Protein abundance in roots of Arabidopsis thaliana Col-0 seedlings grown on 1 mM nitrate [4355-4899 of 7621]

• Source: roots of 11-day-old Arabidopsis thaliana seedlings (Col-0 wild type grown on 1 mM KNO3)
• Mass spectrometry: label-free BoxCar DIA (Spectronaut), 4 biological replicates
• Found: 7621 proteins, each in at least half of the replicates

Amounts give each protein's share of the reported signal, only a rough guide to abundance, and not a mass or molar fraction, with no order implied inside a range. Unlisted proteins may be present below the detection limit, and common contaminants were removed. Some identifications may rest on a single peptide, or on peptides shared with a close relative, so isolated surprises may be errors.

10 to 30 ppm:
Gene name,Name
AAE1,Butanoate--CoA ligase AAE1
AAP4,Amino acid permease 4
AAPT2,Choline/ethanolaminephosphotransferase 2
ABCB25,"ABC transporter B family member 25, mitochondrial"
ABCG19,ABC transporter G family member 19
ABCG38,ABC transporter G family member 38
ABCI7,"Protein ABCI7, chloroplastic"
ADF4,Actin-depolymerizing factor 4
ADT3,"Arogenate dehydratase 3, chloroplastic"
AGM1,Arabinogalactan O-methyltransferase 1
AHASS2,"Acetolactate synthase small subunit 2, chloroplastic"
AHL3,AT-hook motif nuclear-localized protein 3
AKR2B,Ankyrin repeat domain-containing protein 2B
AL2,PHD finger protein ALFIN-LIKE 2
ALA2,Phospholipid-transporting ATPase 2
ALA8,Probable phospholipid-transporting ATPase 8
ALY4,THO complex subunit 4D
AMC9,Metacaspase-9
AMSH1,AMSH-like ubiquitin thioesterase 1
AP3M,AP-3 complex subunit mu
APS1,"ATP sulfurylase 1, chloroplastic"
ARAD1,Probable arabinosyltransferase ARAD1
ARPC1A,Actin-related protein 2/3 complex subunit 1A
ARPC2A,Actin-related protein 2/3 complex subunit 2A
ASA2,"Anthranilate synthase alpha subunit 2, chloroplastic"
ASIL2,Trihelix transcription factor ASIL2
ASPG1,Protein ASPARTIC PROTEASE IN GUARD CELL 1
At1g01453,late embryogenesis abundant hydroxyproline-rich glycoprotein family protein
At1g02360,Chitinase family protein
At1g05430,Uncharacterized protein At1g05430
At1g08050,Zinc finger (C3HC4-type RING finger) family protein
At1g09500,NAD(P)-binding Rossmann-fold superfamily protein
At1g11480,eukaryotic translation initiation factor-like protein
At1g12760,E3 ubiquitin-protein ligase At1g12760
At1g13190,RNA-binding (RRM/RBD/RNP motifs) family protein
At1g14820,Sec14p-like phosphatidylinositol transfer family protein
AT1G15240,phox (PX) domain-containing protein
AT1G15820,light harvesting complex photosystem II subunit 6
At1g16700,"NADH dehydrogenase [ubiquinone] iron-sulfur protein 8-B, mitochondrial"
AT1G17210,IAP-like protein 1
At1g18250,Thaumatin-like protein
At1g19430,Probable methyltransferase PMT28
At1g20370,Pseudouridine synthase family protein
At1g20410,Pseudouridine synthase family protein
At1g20970,calponin-like domain protein
At1g22060,sporulation-specific protein
At1g23960,UPF0725 protein At1g23960
At1g24610,Rubisco methyltransferase family protein
At1g27050,Uncharacterized protein At1g27050
At1g27180,disease resistance protein (TIR-NBS-LRR class)
At1g27190,Probable inactive receptor kinase At1g27190
At1g27900,Probable pre-mRNA-splicing factor ATP-dependent RNA helicase DEAH4
AT1G28760,guanosine-3'%2C5'-bis (diphosphate) 3'-pyrophosphohydrolase%2C putative (DUF2215)
At1g29320,Transducin/WD40 repeat-like superfamily protein
At1g30760,Monolignol oxidoreductase AtBBE-like 13
At1g30910,Molybdenum cofactor sulfurase family protein
At1g31830,Probable polyamine transporter At1g31830
At1g32220,"Uncharacterized protein At1g32220, chloroplastic"
At1g32410,Vacuolar protein sorting-associated protein 55 homolog
At1g33810,zinc finger/BTB domain protein
AT1G34540,cytochrome P450%2C family 94%2C subfamily D%2C polypeptide 1
At1g35220,FAM91 carboxy-terminus protein
AT1G42470,Patched family protein
At1g44800,WAT1-related protein At1g44800
At1g47840,Hexokinase-like 1 protein
At1g51160,SNARE-like superfamily protein
At1g51790,Leucine-rich repeat protein kinase family protein
AT1G51850,Leucine-rich repeat protein kinase family protein
At1g52320,kinesin-like protein
At1g52740,Probable histone H2A variant 3
At1g54790,GDSL esterase/lipase At1g54790
At1g54890,Late embryogenesis abundant (LEA) protein-like protein
At1g56423,Uncharacterized protein
At1g63780,Ribosomal RNA processing Brix domain protein
AT1G64370,filaggrin-like protein
At1g64710,Alcohol dehydrogenase-like 4
At1g65570,Pectin lyase-like superfamily protein
At1g66430,"Probable fructokinase-6, chloroplastic"
At1g67320,Probable DNA primase large subunit
At1g69460,Transmembrane emp24 domain-containing protein p24delta10
AT1G70480,OBP32pep%2C putative (DUF220)
At1g70570,anthranilate phosphoribosyltransferase
At1g71780,WD repeat protein
At1g73940,tumor necrosis factor receptor family protein
At1g74780,Nodulin-like / Major Facilitator Superfamily protein
At1g75760,ER lumen protein retaining receptor family protein
At1g78140,"Uncharacterized methyltransferase At1g78140, chloroplastic"
At1g78150,N-lysine methyltransferase
At1g78260,RNA-binding (RRM/RBD/RNP motifs) family protein
At1g80170,Probable polygalacturonase At1g80170
At1g80270,"Pentatricopeptide repeat-containing protein At1g80270, mitochondrial"
At1g80700,stress response NST1-like protein
At2g02510,NADH dehydrogenase [ubiquinone] 1 beta subcomplex subunit 3-A
At2g05160,Zinc finger CCCH domain-containing protein 18
At2g15900,phox domain-containing protein
At2g16710,"Iron-sulfur assembly protein IscA-like 1, mitochondrial"
At2g16860,GCIP-interacting family protein
At2g18360,alpha/beta-Hydrolases superfamily protein
At2g19130,G-type lectin S-receptor-like serine/threonine-protein kinase At2g19130
At2g20930,SNARE-like superfamily protein
At2g20950,phospholipase-like protein (PEARLI 4) family protein
At2g23090,Uncharacterized protein At2g23090
At2g24580,Probable sarcosine oxidase
At2g25530,AFG1-like ATPase family protein
At2g27285,nuclear speckle splicing regulatory-like protein (DUF2040)
At2g27340,N-acetylglucosaminylphosphatidylinositol de-N-acetylase family protein
At2g27500,"Glucan endo-1,3-beta-glucosidase 14"
At2g28790,Pathogenesis-related thaumatin superfamily protein
At2g29510,At2g29510
AT2G32090,Lactoylglutathione lyase / glyoxalase I family protein
At2g32600,hydroxyproline-rich glycoprotein family protein
At2g33255,Haloacid dehalogenase-like hydrolase domain-containing protein At2g33255
At2g33845,Nucleic acid-binding%2C OB-fold-like protein
At2g34585,transmembrane protein
At2g34970,Trimeric LpxA-like enzyme
At2g35040,AICARFT/IMPCHase bienzyme family protein
At2g37020,Translin family protein
At2g38810,Probable histone H2A variant 2
At2g40780,Nucleic acid-binding%2C OB-fold-like protein
At2g41830,ARM repeat superfamily protein
AT2G42450,alpha/beta-Hydrolases superfamily protein
At2g43240,CMP-sialic acid transporter 2
At2g43540,transmembrane protein
At2g45060,alanine-tRNA ligase
At2g45330,RNA 2'-phosphotransferase%2C Tpt1 / KptA family
At2g45990,ribosomal RNA small subunit methyltransferase G
At2g46535,Uncharacterized protein
At2g46560,transducin family protein / WD-40 repeat family protein
At3g02740,Eukaryotic aspartyl protease family protein
At3g03320,RNA-binding ASCH domain protein
At3g03570,signal transducer%2C putative (DUF3550/UPF0682)
At3g04710,ankyrin repeat family protein
AT3G05000,Transport protein particle (TRAPP) component
At3g05230,Signal peptidase complex subunit 3A
At3g05850,MuDR family transposase
At3g07190,B-cell receptor-associated protein 31-like protein
At3g07640,period circadian protein
At3g07690,"Glycerol-3-phosphate dehydrogenase [NAD(+)] At3g07690, cytosolic"
At3g09350,Fes1A
At3g09470,UNC93-like protein 3
At3g09925,Pollen Ole e 1 allergen and extensin family protein
At3g12640,RNA binding (RRM/RBD/RNP motifs) family protein
AT3G12670,CTP synthase family protein
At3g13060,evolutionarily conserved C-terminal region 5
At3g14172,GPI-anchored adhesin-like protein
At3g15680,Ran BP2/NZF zinc finger-like superfamily protein
At3g15980,Coatomer subunit beta'-3
At3g18430,Calcium-binding EF-hand family protein
At3g18640,Zinc finger CCCH domain-containing protein 38
At3g20720,amino-terminal region of chorein
At3g22220,hAT transposon superfamily
At3g23175,HR-like lesion-inducing protein-like protein
AT3G23570,alpha/beta-Hydrolases superfamily protein
At3g23620,Ribosome production factor 2 homolog
At3g27610,Nucleotidylyl transferase superfamily protein
At3g29075,glycine-rich protein
At3g32040,"Geranylgeranyl pyrophosphate synthase 12, chloroplastic"
At3g46220,E3 UFM1-protein ligase 1 homolog
At3g52390,TatD related DNase
AT3G54150,S-adenosyl-L-methionine-dependent methyltransferases superfamily protein
At3g54290,hemerythrin HHE cation-binding domain protein
At3g55140,Pectin lyase-like superfamily protein
At3g55160,thyroid adenoma-associated-like protein
At3g55420,DUF7851 domain-containing protein
At3g57320,threonine-tRNA ligase 2
At3g58760,Integrin-linked protein kinase family
At3g62220,Protein kinase superfamily protein
At3g62330,Zinc knuckle (CCHC-type) family protein
AT4G00800,transducin family protein / WD-40 repeat family protein
At4g04320,malonyl-CoA decarboxylase family protein
AT4G05440,temperature sensing protein-like protein
At4g07390,Mannose-P-dolichol utilization defect 1 protein homolog 2
At4g08300,WAT1-related protein At4g08300
At4g11270,Transducin/WD40 repeat-like superfamily protein
At4g14360,Probable methyltransferase PMT3
At4g14500,Polyketide cyclase/dehydrase and lipid transport superfamily protein
At4g16180,transmembrane protein
At4g17370,Oxidoreductase family protein
At4g20150,excitatory amino acid transporter
At4g23730,Galactose mutarotase-like superfamily protein
At4g24100,Protein kinase superfamily protein
At4g24160,1-acylglycerol-3-phosphate O-acyltransferase
At4g26650,RNA-binding (RRM/RBD/RNP motifs) family protein
At4g29440,Regulator of Vps4 activity in the MVB pathway protein
At4g32130,ER membrane protein complex subunit 7 homolog
At4g34330,UPF0496 protein At4g34330
At4g34412,EKC/KEOPS complex subunit tprkb-like protein
At4g34920,PLC-like phosphodiesterases superfamily protein
At4g37190,plasma membrane%2C autoregulation-binding site%2C misato segment II%2C myosin-like%2C tubulin/FtsZ protein
At4g37330,cytochrome P450%2C family 81%2C subfamily D%2C polypeptide 4
At4g40050,signal transducer%2C putative (DUF3550/UPF0682)
At5g02890,HXXXD-type acyl-transferase family protein
At5g05400,Putative disease resistance protein At5g05400
AT5G08060,furry
At5g09890,Protein kinase family protein
At5g10460,Haloacid dehalogenase-like hydrolase (HAD) superfamily protein
At5g10810,Enhancer of rudimentary homolog
At5g11680,classical AGP protein
AT5G11720,Glycosyl hydrolases family 31 protein
At5g11730,Core-2/I-branching beta-1%2C6-N-acetylglucosaminyltransferase family protein
At5g11960,Probable magnesium transporter NIPA9
At5g12950,proline-tRNA ligase (DUF1680)
At5g14540,basic salivary proline-rich-like protein (DUF1421)
At5g15025,paired amphipathic helix Sin3-like protein
At5g15750,Alpha-L RNA-binding motif/Ribosomal protein S4 family protein
At5g16210,HEAT repeat-containing protein
At5g16730,"WEB family protein At5g16730, chloroplastic"
AT5G17070,serine/threonine-protein phosphatase 4 regulatory subunit-like protein
AT5G17710,Co-chaperone GrpE family protein
AT5G17910,cardiomyopathy-associated protein
AT5G17930,MIF4G domain-containing protein / MA3 domain-containing protein
At5g19340,At5g19340
At5g19370,"Rhodanese-like/PpiC domain-containing protein 12, chloroplastic"
At5g22140,FAD/NAD(P)-binding oxidoreductase family protein
At5g22480,ZPR1 zinc-finger domain protein
At5g23110,Zinc finger%2C C3HC4 type (RING finger) family protein
At5g24690,plant/protein%2C putative (DUF3411)
At5g25820,Exostosin family protein
At5g30490,craniofacial development-like protein
At5g37410,Similarity to unknown protein
AT5G37630,ARM repeat superfamily protein
At5g37980,Zinc-binding dehydrogenase family protein
At5g39590,TLD-domain containing nucleolar protein
At5g39840,"DExH-box ATP-dependent RNA helicase DExH18, mitochondrial"
At5g40020,Pathogenesis-related thaumatin superfamily protein
At5g40640,transmembrane protein
At5g42220,Ubiquitin-like superfamily protein
At5g42850,Thioredoxin-like protein Clot
AT5G43100,Eukaryotic aspartyl protease family protein
At5g43730,Probable disease resistance protein At5g43730
At5g44410,Berberine bridge enzyme-like 27
At5g45160,Protein ROOT HAIR DEFECTIVE 3 homolog 2
At5g45210,Disease resistance protein (TIR-NBS-LRR class) family
At5g46530,AWPM-19-like family protein
At5g46680,Pentatricopeptide repeat-containing protein At5g46680
At5g48960,HAD-superfamily hydrolase%2C subfamily IG%2C 5'-nucleotidase
AT5G50580,SUMO-activating enzyme 1B
At5g50860,Protein kinase superfamily protein
At5g51510,jagunal-like protein
At5g51520,Plant invertase/pectin methylesterase inhibitor superfamily protein
At5g52840,"Probable NADH dehydrogenase [ubiquinone] 1 alpha subcomplex subunit 5, mitochondrial"
At5g53650,ABC transporter A family protein
AT5G54100,SPFH/Band 7/PHB domain-containing membrane-associated protein family
At5g55110,Stigma-specific STIG1-like protein 2
At5g56140,KH domain-containing protein At5g56140
At5g59140,BTB/POZ domain-containing protein
At5g59480,Haloacid dehalogenase-like hydrolase (HAD) superfamily protein
At5g59870,Probable histone H2A.7
At5g60520,Late embryogenesis abundant (LEA) protein-like protein
At5g60700,glycosyltransferase family protein 2
At5g63260,Zinc finger CCCH domain-containing protein 67
At5g67150,HXXXD-type acyl-transferase family protein
ATG18D,Autophagy-related protein 18d
ATG7,Ubiquitin-like modifier-activating enzyme atg7
AUG1,AUGMIN subunit 1
AXS1,UDP-D-apiose/UDP-D-xylose synthase 1
B'BETA,Serine/threonine protein phosphatase 2A 57 kDa regulatory subunit B' beta isoform
B'THETA,Serine/threonine protein phosphatase 2A 57 kDa regulatory subunit B' theta isoform
BBR,E3 ubiquitin ligase BIG BROTHER-related
BCAT6,Branched-chain-amino-acid aminotransferase 6
BCHB,BEACH domain-containing protein B
BGAL10,Beta-galactosidase 10
BIO2,"Biotin synthase, mitochondrial"
BPM4,BTB/POZ and MATH domain-containing protein 4
CAD9,Probable cinnamyl alcohol dehydrogenase 9
CAF1-4,Putative CCR4-associated factor 1 homolog 4
CALS4,Callose synthase 4
CAR7,Protein C2-DOMAIN ABA-RELATED 7
CCR4-1,Carbon catabolite repressor protein 4 homolog 1
CDC48D,Cell division control protein 48 homolog D
CESA6,Cellulose synthase A catalytic subunit 6 [UDP-forming]
CGF2,Chloroplast protein FOR GROWTH AND FERTILITY 2
CHMP1A,ESCRT-related protein CHMP1A
CID4,Polyadenylate-binding protein-interacting protein 4
CLPP6,"ATP-dependent Clp protease proteolytic subunit 6, chloroplastic"
COBL8,COBRA-like protein 8
COG8,Conserved oligomeric Golgi complex subunit 8
COX5B-1,"Cytochrome c oxidase subunit 5b-1, mitochondrial"
COX5B-2,"Cytochrome c oxidase subunit 5b-2, mitochondrial"
CP29A,"29 kDa ribonucleoprotein, chloroplastic"
CP31A,"31 kDa ribonucleoprotein, chloroplastic"
CPK7,Calcium-dependent protein kinase 7
CPRD49,GDSL esterase/lipase CPRD49
CPSF100,Cleavage and polyadenylation specificity factor subunit 2
CRK43,Cysteine-rich receptor-like protein kinase 43
CSN5A,COP9 signalosome complex subunit 5a
CSP2,Cold shock protein 2
CSP4,Cold shock domain-containing protein 4
CYP40,Peptidyl-prolyl cis-trans isomerase CYP40
CYP79F2,Hexahomomethionine N-hydroxylase
CYP83A1,Cytochrome P450 83A1
DCL4,Dicer-like protein 4
DEK1,DEK domain-containing chromatin-associated protein 1
DGK1,Diacylglycerol kinase 1
DGS1,"Protein DGS1, mitochondrial"
DPB2,DNA polymerase epsilon subunit B
DSK2A,Ubiquitin domain-containing protein DSK2a
DSK2B,Ubiquitin domain-containing protein DSK2b
DUT,Deoxyuridine 5'-triphosphate nucleotidohydrolase
ECH,Golgi apparatus membrane protein-like protein ECHIDNA
EIN2,Ethylene-insensitive protein 2
ELP5,Elongator complex protein 5
EP3,Endochitinase EP3
ESP3,Pre-mRNA-splicing factor ATP-dependent RNA helicase DEAH1
ETL1,Protein CHROMATIN REMODELING 19
EXLA2,Expansin-like A2
EXO70C2,Exocyst complex component EXO70C2
EXO84C,Exocyst complex component EXO84C
EXPA1,Expansin-A1
EXPB1,Expansin-B1
F3H,"Naringenin,2-oxoglutarate 3-dioxygenase"
FAP3,"Fatty-acid-binding protein 3, chloroplastic"
FAX1,"Protein FATTY ACID EXPORT 1, chloroplastic"
FBX14,F-box protein FBX14
FD1,"Ferredoxin-1, chloroplastic"
FEN1,Flap endonuclease 1
FKBP42,Peptidyl-prolyl cis-trans isomerase FKBP42
FKGP,Bifunctional fucokinase/GDP-fucose pyrophosphorylase
FLA10,Fasciclin-like arabinogalactan protein 10
FLS3,Flavonol synthase 3
FPGS2,Folylpolyglutamate synthase
FTSH2,"ATP-dependent zinc metalloprotease FTSH 2, chloroplastic"
FTSH5,"ATP-dependent zinc metalloprotease FTSH 5, chloroplastic"
FTSHI2,"Probable inactive ATP-dependent zinc metalloprotease FTSHI 2, chloroplastic"
FTSHI4,"Probable inactive ATP-dependent zinc metalloprotease FTSHI 4, chloroplastic"
FTSZ1,"Cell division protein FtsZ homolog 1, chloroplastic"
FUT12,Putative fucosyltransferase-like protein
GASA14,Gibberellin-regulated protein 14
GAUT7,Probable galacturonosyltransferase 7
GCD1,Small ribosomal subunit protein mS75
GGPPS9,"Geranylgeranyl pyrophosphate synthase 9, chloroplastic"
GPAT9,Glycerol-3-phosphate acyltransferase 9
GPL1,GLABROUS1 enhancer-binding protein-like 1
GRF5,14-3-3-like protein GF14 upsilon
GSA1,"Glutamate-1-semialdehyde 2,1-aminomutase 1, chloroplastic"
GSTU24,Glutathione S-transferase U24
HAB2,Protein phosphatase 2C 7
HAM1,Histone acetyltransferase of the MYST family 1
HDA5,Histone deacetylase 5
HEL,Hevein-like preproprotein
HIPP16,Heavy metal-associated isoprenylated plant protein 16
HIPP26,Heavy metal-associated isoprenylated plant protein 26
HIRD11,Dehydrin HIRD11
HPR3,Glyoxylate/hydroxypyruvate reductase HPR3
HSP70-4,Heat shock 70 kDa protein 4
HSP90-2,Heat shock protein 90-2
HTR2,Histone H3.1
HVA22H,HVA22-like protein h
HVT1,DExH-box ATP-dependent RNA helicase DExH6
ICDH,Peroxisomal isocitrate dehydrogenase [NADP]
IF3-1,"Translation initiation factor IF3-1, mitochondrial"
IMP1B,Mitochondrial ATP-independent inner membrane protease subunit 2
IMPDH,Inosine-5'-monophosphate dehydrogenase 1
INVB,Probable alkaline/neutral invertase B
INVE,"Alkaline/neutral invertase E, chloroplastic"
IPCS2,Phosphatidylinositol:ceramide inositolphosphotransferase 2
IPK2a,Inositol polyphosphate multikinase alpha
IQD32,Protein IQ-DOMAIN 32
ISA3,"Isoamylase 3, chloroplastic"
JAL10,Jacalin-related lectin 10
JAR1,Jasmonoyl--L-amino acid synthetase JAR1
JMJ14,Lysine-specific demethylase JMJ14
KIN5A,Kinesin-like protein KIN-5A
KOC1,Protein KINASE OF THE OUTER CHLOROPLAST MEMBRANE 1
KTI4,Kunitz trypsin inhibitor 4
LECRK11,Putative L-type lectin-domain containing receptor kinase I.1
LIS,U4/U6 small nuclear ribonucleoprotein PRP4-like protein
LPCAT1,Lysophospholipid acyltransferase 1
LPEAT2,Lysophospholipid acyltransferase LPEAT2
LPPG,Lipid phosphate phosphatase gamma
LSH5,Protein LIGHT-DEPENDENT SHORT HYPOCOTYLS 5
MAMYB,Transcription factor MAMYB
MAN2,"Mannan endo-1,4-beta-mannosidase 2"
MAP3KE2,MAP3K epsilon protein kinase 2
MBP2C,Protein MICROTUBULE BINDING PROTEIN 2C
MCCB,"Methylcrotonoyl-CoA carboxylase beta chain, mitochondrial"
MED14,Mediator of RNA polymerase II transcription subunit 14
MES1,Methylesterase 1
MFDX1,"Adrenodoxin-like protein 1, mitochondrial"
MLO15,MLO-like protein 15
MNS3,"Mannosyl-oligosaccharide 1,2-alpha-mannosidase MNS3"
MPPalpha2,"Probable mitochondrial-processing peptidase subunit alpha-2, chloroplastic/mitochondrial"
MSBP2,Membrane steroid-binding protein 2
MSL1,"Mechanosensitive ion channel protein 1, mitochondrial"
MSRB2,"Peptide methionine sulfoxide reductase B2, chloroplastic"
MTB,N6-adenosine-methyltransferase non-catalytic subunit MTB
MTX1,Mitochondrial outer membrane import complex protein METAXIN
MYOB7,Myosin-binding protein 7
NAA25,N-terminal acetyltransferase B complex auxiliary subunit NAA25
NAC052,NAC domain containing protein 52
NAC100,NAC domain-containing protein 100
NAP1;1,Nucleosome assembly protein 1;1
NAS2,Nicotianamine synthase 2
NERD,Zinc finger CCCH domain-containing protein 19
NET1D,Protein NETWORKED 1D
NFD3,Small ribosomal subunit protein uS11m
NHD1,Sodium/proton antiporter 1
NIFU5,"NifU-like protein 5, mitochondrial"
NIH,DExH-box ATP-dependent RNA helicase DExH2
NLE1,Notchless protein homolog
NOP2A,25S rRNA (cytosine-C(5))-methyltransferase NOP2A
NPSN13,Novel plant SNARE 13
NSRA,Nuclear speckle RNA-binding protein A
NTMC2T6.1,C2 domain-containing protein At1g53590
NUP54,Nuclear pore complex protein NUP54
OMA1,Mitochondrial metalloendopeptidase OMA1
OSCA1.3,Hyperosmolality-gated Ca2+ permeable channel 1.3
OSCA1.4,Hyperosmolality-gated Ca2+ permeable channel 1.4
P2,NADP-dependent alkenal double bond reductase P2
P58IPK,DnaJ protein P58IPK homolog
PAF1,Proteasome subunit alpha type-1-A
PAGR,Protein PECTIC ARABINOGALACTAN SYNTHESIS-RELATED
PAL4,Phenylalanine ammonia-lyase 4
PAT24,Protein S-acyltransferase 24
PBL36,Serine/threonine-protein kinase PBL36
PBS1,Serine/threonine-protein kinase PBS1
PCAP2,Plasma membrane-associated cation-binding protein 2
PCN,WD repeat-containing protein PCN
PCR2,Protein PLANT CADMIUM RESISTANCE 2
PCR8,Protein PLANT CADMIUM RESISTANCE 8
PDS5C,Sister chromatid cohesion protein PDS5 homolog C
PEPR2,Leucine-rich repeat receptor-like protein kinase PEPR2
PER55,Peroxidase 55
PER60,Peroxidase 60
PER64,Peroxidase 64
PES,Pescadillo homolog
PFD3,Prefoldin subunit 3
PFK7,ATP-dependent 6-phosphofructokinase 7
PGLP2,Phosphoglycolate phosphatase 2
PILS2,Protein PIN-LIKES 2
PIP2-3,Aquaporin PIP2-3
PIS1,CDP-diacylglycerol--inositol 3-phosphatidyltransferase 1
PKL,CHD3-type chromatin-remodeling factor PICKLE
PLDZETA1,Phospholipase D zeta 1
PLR3,Probable pinoresinol-lariciresinol reductase 3
PME7,Probable pectinesterase/pectinesterase inhibitor 7
PMEI6,Pectinesterase inhibitor 6
PP7,Serine/threonine-protein phosphatase 7
PRA1E,PRA1 family protein E
PRAF1,"PH, RCC1 and FYVE domains-containing protein 1"
PRN2,Pirin-like protein 2
PROC1,Pyrroline-5-carboxylate reductase
PRP40A,Pre-mRNA-processing protein 40A
PRP40C,Pre-mRNA-processing protein 40C
PTB,Polypyrimidine tract-binding protein homolog 1
PUB51,U-box domain-containing protein 51
PUR3,"Phosphoribosylglycinamide formyltransferase, chloroplastic"
PVA21,Vesicle-associated protein 2-1
PYRR,"Riboflavin biosynthesis protein PYRR, chloroplastic"
QUA3,Probable pectin methyltransferase QUA3
RABG3B,Ras-related protein RABG3b
RBL15,Rhomboid-like protein 15
RBOHJ,Putative respiratory burst oxidase homolog protein J
RBP45C,Polyadenylate-binding protein RBP45C
RCCR,"Red chlorophyll catabolite reductase, chloroplastic"
RFNR1,"Ferredoxin--NADP reductase, root isozyme 1, chloroplastic"
RH30,DEAD-box ATP-dependent RNA helicase 30
RH42,DEAD-box ATP-dependent RNA helicase 42
RKL1,Probable inactive receptor kinase At1g48480
RLP32,Receptor-like protein 32
RNJ,Ribonuclease J
RNP1,Heterogeneous nuclear ribonucleoprotein 1
RPE,"Ribulose-5-phosphate-3-epimerase, chloroplastic"
RPL10AC,Large ribosomal subunit protein uL1x
RPL11,Large ribosomal subunit protein uL11c
RPN5B,26S proteasome non-ATPase regulatory subunit 12 homolog B
RPS16-2,Small ribosomal subunit protein bS16m/bS16c
RPS17B,Small ribosomal subunit protein eS17y
RPS21B,Small ribosomal subunit protein eS21z
RPS4,Small ribosomal subunit protein uS4m
RPS9C,Small ribosomal subunit protein uS4y
RPT5A,26S proteasome regulatory subunit 6A homolog A
RRP4,Exosome complex component RRP4 homolog
RRP44A,Exosome complex exonuclease RRP44 homolog A
RRP6L1,Protein RRP6-like 1
SAC2,Phosphoinositide phosphatase SAC2
SAR1B,Small COPII coat GTPase SAR1B
SBP3,Selenium-binding protein 3
SCPL42,Serine carboxypeptidase-like 42
SCPL51,Serine carboxypeptidase-like 51
SEC23E,Protein transport protein SEC23 E
SETH3,Probable arabinose 5-phosphate isomerase
SH3P1,SH3 domain-containing protein 1
SIA1,Sialyltransferase-like protein 1
SIN2,"Short integuments 2, mitochondrial"
SIP1-1,Aquaporin SIP1-1
SKP1A,SKP1-like protein 1A
SMAX1,Protein SUPPRESSOR OF MAX2 1
SOBIR1,Leucine-rich repeat receptor-like serine/threonine/tyrosine-protein kinase SOBIR1
SPI,Protein SPIRRIG
SPL1,Squamosa promoter-binding-like protein 1
SR34A,Serine/arginine-rich splicing factor SR34A
SRF3,Protein STRUBBELIG-RECEPTOR FAMILY 3
SS1,"Starch synthase 1, chloroplastic/amyloplastic"
SS3,"Starch synthase 3, chloroplastic/amyloplastic"
SS4,"Probable starch synthase 4, chloroplastic/amyloplastic"
SSL5,Protein STRICTOSIDINE SYNTHASE-LIKE 5
SSU3,3-isopropylmalate dehydratase small subunit 3
SUB,Protein STRUBBELIG
SUC1,Sucrose transport protein SUC1
SYN4,Sister chromatid cohesion 1 protein 4
SYT4,Synaptotagmin-4
TADA,"tRNA(adenine(34)) deaminase, chloroplastic"
TAN,Probable microtubule-binding protein TANGLED
TAP46,PP2A regulatory subunit TAP46
TBL24,Protein trichome birefringence-like 24
TBL35,Protein trichome birefringence-like 35
TFCD,Tubulin-folding cofactor D
THG1,tRNA(His) guanylyltransferase 1
TIC55,"Protein TIC 55, chloroplastic"
TIM14-1,Mitochondrial import inner membrane translocase subunit TIM14-1
TIM22-2,Chloroplastic import inner membrane translocase subunit TIM22-2
TIM44-2,Mitochondrial import inner membrane translocase subunit TIM44-2
TIM50,Mitochondrial import inner membrane translocase subunit TIM50
TPS25,Terpenoid synthase 25
TRZ3,"tRNase Z TRZ3, mitochondrial"
TSA1,"Tryptophan synthase alpha chain, chloroplastic"
TTM3,Triphosphate tunnel metalloenzyme 3
UBC13,Ubiquitin-conjugating enzyme E2 13
UBC30,Ubiquitin-conjugating enzyme E2 30
UCH2,Ubiquitin carboxyl-terminal hydrolase 2
UGT71C3,UDP-glycosyltransferase 71C3
UGT71C4,Flavonol 3-O-glucosyltransferase UGT71C4
UGT71D1,UDP-glycosyltransferase 71D1
UGT73B5,UDP-glycosyltransferase 73B5
UGT80B1,Sterol 3-beta-glucosyltransferase UGT80B1
UGT84A1,UDP-glycosyltransferase 84A1
UGT89B1,Flavonol 3-O-glucosyltransferase UGT89B1
URT1,UTP:RNA uridylyltransferase 1
UTR2,UDP-galactose/UDP-glucose transporter 2
UTR6,CMP-sialic acid transporter 3
VCR,Varicose-related protein
VDAC4,Mitochondrial outer membrane protein porin 4
VHA-d2,V-type proton ATPase subunit d2
VPS20.1,Vacuolar protein sorting-associated protein 20 homolog 1
VPS32.2,Vacuolar protein sorting-associated protein 32 homolog 2
VPS54,"Vacuolar protein sorting-associated protein 54, chloroplastic"
WDR12,Ribosome biogenesis protein WDR12 homolog
XBAT35,Putative E3 ubiquitin-protein ligase XBAT35
XCP2,Cysteine protease XCP2
XI-E,Myosin-11
XLG1,Extra-large guanine nucleotide-binding protein 1
XPD,General transcription and DNA repair factor IIH helicase subunit XPD
XTH32,Probable xyloglucan endotransglucosylase/hydrolase protein 32
ycf2-A,Protein Ycf2